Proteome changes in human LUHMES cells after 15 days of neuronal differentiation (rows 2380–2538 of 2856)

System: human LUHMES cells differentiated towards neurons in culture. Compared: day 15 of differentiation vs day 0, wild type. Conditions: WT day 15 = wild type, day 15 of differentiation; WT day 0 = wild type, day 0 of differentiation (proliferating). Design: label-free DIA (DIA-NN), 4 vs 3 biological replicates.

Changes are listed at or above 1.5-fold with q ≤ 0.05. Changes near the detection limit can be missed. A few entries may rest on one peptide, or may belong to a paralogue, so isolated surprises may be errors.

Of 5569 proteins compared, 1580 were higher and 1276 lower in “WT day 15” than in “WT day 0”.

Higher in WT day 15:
• RBM15B	1.9×, q=0.004
• PIGS	1.9×, q=0.005
• PCBP4	1.9×, q=0.001
• ABI1	1.9×, q=0.001
• CYRIB	1.9×, q=0.001
• PKN1	1.9×, q=0.01
• FLYWCH2	1.9×, q=0.008
• MOCS3	1.9×, q=0.005
• BROX	1.9×, q=0.05
• PI4KA	1.9×, q=0.008
• APP	1.9×, q=0.02
• ISCA1	1.9×, q=0.05
• PTPN1	1.9×, q=0.0007
• CHCHD6	1.9×, q=0.02
• AP1S2	1.9×, q=0.01
• PMVK	1.9×, q=0.0004
• RAP2B	1.8×, q=0.009
• SLC27A4	1.8×, q=0.003
• GRB2	1.8×, q=0.0003
• MON1B	1.8×, q=0.01
• LANCL2	1.8×, q=0.001
• BRD3	1.8×, q=0.002
• VIM	1.8×, q=0.02
• GYS1	1.8×, q=0.02
• ABHD12	1.8×, q=0.005
• SPAG9	1.8×, q=0.0005
• PTK7	1.8×, q=0.001
• SLC41A3	1.8×, q=0.04
• STAMBP	1.8×, q=0.02
• EXOC3	1.8×, q=0.002
• RABGGTA	1.8×, q=0.001
• TPMT	1.8×, q=0.03
• GMFB	1.8×, q=0.0006
• TAOK1	1.8×, q=0.001
• TRIM71	1.8×, q=0.01
• VPS35	1.8×, q=0.0004
• STK38	1.8×, q=0.03
• CNP	1.8×, q=0.0008
• SPNS1	1.8×, q=0.003
• ABRAXAS2	1.8×, q=0.02
• TUSC3	1.8×, q=0.03
• TSC2	1.8×, q=0.004
• AFDN	1.8×, q=0.0005
• PDK3	1.8×, q=0.02
• GNL1	1.8×, q=0.0006
• USP8	1.8×, q=0.01
• RABIF	1.8×, q=0.01
• SLMAP	1.8×, q=0.05
• TPI1	1.8×, q=0.002
• WASHC5	1.8×, q=0.001
• NEK7	1.8×, q=0.02
• FBXO30	1.8×, q=0.03
• GOT1	1.8×, q=0.0007
• DPP3	1.8×, q=0.0002
• VPS50	1.8×, q=0.01
• CPNE1	1.8×, q=0.0005
• ACTR2	1.8×, q=0.01
• FKBP8	1.8×, q=0.001
• XRN1	1.8×, q=0.05
• PAPSS1	1.8×, q=0.0008
• KDM5C	1.8×, q=0.05
• USP5	1.8×, q=0.0001
• HNRNPLL	1.8×, q=0.002
• RCOR2	1.8×, q=0.003
• SERPINI1	1.8×, q=0.01
• BACC1	1.8×, q=0.009
• PRTFDC1	1.7×, q=0.02
• ETFA	1.7×, q=0.003
• GPC1	1.7×, q=0.03
• IFIT5	1.7×, q=0.004
• EPS15L1	1.7×, q=0.0009
• CTTN	1.7×, q=0.0004
• NUCKS1	1.7×, q=0.007
• TMED4	1.7×, q=0.002
• IGF2BP2	1.7×, q=0.004
• TKFC	1.7×, q=0.003
• MLEC	1.7×, q=0.004
• PSME1	1.7×, q=0.0008
• LAMP1	1.7×, q=0.004
• CYB5A	1.7×, q=0.04

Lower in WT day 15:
• GALNT2	1.7×, q=0.003
• PRPF38B	1.7×, q=0.03
• CRTAP	1.7×, q=0.004
• INTS9	1.7×, q=0.005
• LEO1	1.7×, q=0.007
• SPTLC1	1.7×, q=0.007
• ATIC	1.7×, q=0.0004
• ANKHD1	1.7×, q=0.02
• PAF1	1.7×, q=0.002
• EHMT1	1.7×, q=0.01
• OTULIN	1.7×, q=0.02
• POLDIP3	1.7×, q=0.002
• GIGYF2	1.7×, q=0.01
• MRPL24	1.7×, q=0.002
• CNBP	1.7×, q=0.001
• VRK1	1.7×, q=0.003
• HMOX2	1.7×, q=0.002
• CDKAL1	1.7×, q=0.007
• SUPV3L1	1.7×, q=0.002
• EIF1AD	1.7×, q=0.04
• CAPRIN1	1.7×, q=0.003
• RUFY1	1.7×, q=0.005
• NUDCD1	1.7×, q=0.001
• PCNP	1.7×, q=0.007
• ITPA	1.7×, q=0.02
• EEF1A1	1.7×, q=0.001
• RBM17	1.7×, q=0.0009
• MRPL47	1.7×, q=0.01
• RBBP4	1.7×, q=0.01
• ORC5	1.7×, q=0.004
• POLR3C	1.7×, q=0.02
• DARS2	1.7×, q=0.002
• SNX9	1.7×, q=0.0009
• GTF3C1	1.7×, q=0.004
• RWDD4	1.7×, q=0.002
• MRPL38	1.7×, q=0.008
• NUP205	1.7×, q=0.0004
• BUD13	1.7×, q=0.04
• EPRS1	1.7×, q=0.0003
• HACD2	1.7×, q=0.04
• MBD3	1.7×, q=0.02
• TDP1	1.7×, q=0.02
• XPO6	1.7×, q=0.01
• NUP88	1.7×, q=0.005
• AHCTF1	1.7×, q=0.008
• ADK	1.7×, q=0.003
• NBN	1.7×, q=0.02
• SNW1	1.7×, q=0.003
• DOHH	1.7×, q=0.007
• TMEM33	1.7×, q=0.001
• CELF1	1.7×, q=0.002
• MRPL37	1.7×, q=0.005
• PPP4R2	1.7×, q=0.03
• NAA40	1.7×, q=0.004
• SORT1	1.7×, q=0.02
• NUP160	1.7×, q=0.0006
• RPA3	1.7×, q=0.01
• CFAP20	1.7×, q=0.02
• DPCD	1.7×, q=0.03
• NUP107	1.7×, q=0.0009
• PTBP1	1.7×, q=0.004
• SLK	1.7×, q=0.006
• ZNF320	1.7×, q=0.04
• MRPL50	1.7×, q=0.03
• ECSIT	1.7×, q=0.01
• COLGALT1	1.7×, q=0.002
• DHX16	1.7×, q=0.02
• MRPL1	1.7×, q=0.01
• TMPO	1.7×, q=0.0003
• MRPS30	1.7×, q=0.02
• CERS2	1.7×, q=0.02
• WAPL	1.7×, q=0.04
• AK4	1.7×, q=0.003
• PARP1	1.7×, q=0.0003
• TUBG1	1.7×, q=0.0004
• THOC2	1.7×, q=0.005
• RNF20	1.6×, q=0.01
• ALDH1B1	1.6×, q=0.001
• ZNF24	1.6×, q=0.04